== Drosophila melanogaster ATP8A (Phospholipid-transporting ATPase) ==

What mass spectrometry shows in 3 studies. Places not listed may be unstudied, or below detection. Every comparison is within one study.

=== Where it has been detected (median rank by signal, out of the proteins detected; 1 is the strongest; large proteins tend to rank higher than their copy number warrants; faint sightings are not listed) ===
head | no. 1500 of 5100 (2 studies, 1300 to 1600)
prepupa | no. 2800 of 6900 (1 study)
larva | no. 2500 of 5000 (1 study)